**APZ42_027908 (Myophilin), Daphnia magna**

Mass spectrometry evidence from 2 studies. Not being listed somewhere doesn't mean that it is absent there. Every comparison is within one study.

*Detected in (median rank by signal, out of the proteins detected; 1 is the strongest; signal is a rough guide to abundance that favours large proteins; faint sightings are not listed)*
  whole body | rank 180 of 4400 (1 study)
  gut | rank 480 of 5000 (1 study)
  whole organism | rank 590 of 2300 (1 study)